Fascin (FSCN1) in Sus scrofa

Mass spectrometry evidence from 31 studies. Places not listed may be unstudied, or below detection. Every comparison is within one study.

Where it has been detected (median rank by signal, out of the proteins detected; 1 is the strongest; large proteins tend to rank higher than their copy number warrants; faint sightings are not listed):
caudate nucleus — #100 of 5100 (1 study)
cerebral cortex — #120 of 4600 (1 study)
airway leukocytes — #160 of 2400 (1 study)
longissimus dorsi muscle — #240 of 5100 (1 study)
pancreatic ductal organoids — #320 of 8300 (1 study)
granulosa cells — #240 of 3700 (2 studies, 53 to 420)
endometrium — #340 of 5100 (1 study)
lung lower lobe — #300 of 3200 (1 study)
breast — #250 of 2200 (1 study)
lung — #350 of 4200 (2 studies, 160 to 540)
lung upper lobe — #320 of 2900 (1 study)
lung — #310 of 2800 (2 studies, 150 to 470)
peripheral blood mononuclear cells — #400 of 2800 (1 study)
jejunum — #340 of 1300 (1 study)
jejunum (Sus scrofa domesticus with Porcine epidemic diarrhea virus) — #350 of 1300 (1 study)
distal colon — #680 of 3200 (1 study)
heart — #620 of 2400 (1 study)
vocal fold — #510 of 1600 (1 study)
skeletal muscle — #580 of 1900 (2 studies, 480 to 680)
pituitary gland — #1100 of 6400 (1 study)
heart left ventricle — #680 of 2400 (2 studies, 490 to 860)
jejunum — #860 of 3500 (1 study)
artery — #700 of 2100 (1 study)
ileum — #900 of 3300 (1 study)
duodenum — #920 of 3500 (1 study)
fermented sausage (Sus scrofa with Lactococcus lactis) — #690 of 1900 (1 study)
cecum — #980 of 3500 (1 study)
pancreas — #1400 of 6500 (2 studies, 1100 to 1700)
small intestine submucosa — #660 of 1300 (1 study)
proximal colon — #1200 of 3500 (1 study)
heart — #820 of 1400 (1 study)
kidney — #1400 of 3300 (1 study)
glomerulus — #890 of 1400 (1 study)
oocytes — #1000 of 1700 (1 study)
liver — #1900 of 5600 (1 study)
stomach fundus — #1400 of 2400 (1 study)
anterior pituitary cells — #2600 of 6400 (1 study)

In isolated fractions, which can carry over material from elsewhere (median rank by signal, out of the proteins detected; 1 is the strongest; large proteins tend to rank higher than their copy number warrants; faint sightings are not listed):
artery, decellularized extracellular matrix — #500 of 2400 (1 study)

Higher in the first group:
blood plasma of female Yorkshire pigs depleted of abundant proteins, 36 h into the experiment; abdominal sepsis with early APRV vs sham laparotomy: 2.6× (n=4)

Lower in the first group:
longissimus dorsi muscle of large-body Lijiang pigs; 6 months vs 0 months old, large-body Lijiang pigs: 3.8× (n=3)
longissimus dorsi muscle of small-body Lijiang pigs; 6 months vs 0 months old, small-body Lijiang pigs: 3.6× (n=3)